Title: Plasmodium falciparum Glutamine-dependent NAD(+) synthetase, putative (PF3D7_0926700)

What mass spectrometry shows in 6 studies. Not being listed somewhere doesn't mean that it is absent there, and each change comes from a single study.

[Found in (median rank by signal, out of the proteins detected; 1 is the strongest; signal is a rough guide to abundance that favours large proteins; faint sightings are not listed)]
- asexual blood stage (Plasmodium falciparum with Homo sapiens) | rank 620 of 5900 (1 study)
- cultured cells | rank 830 of 3800 (2 studies, 800 to 860)
- stage V gametocytes | rank 800 of 2300 (1 study)
- cultured cells (Plasmodium falciparum with Homo sapiens) | rank 940 of 2600 (1 study)
- gametocytes | rank 2000 of 4300 (1 study)

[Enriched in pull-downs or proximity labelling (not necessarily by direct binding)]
- streptavidin pull-downs from asynchronous blood-stage Plasmodium falciparum parasites with endogenously tagged AP4 mu subunit and N-terminally fused miniTurbo; rapalog vs no rapalog (N-terminal miniTurbo): 2.4-fold (n=2)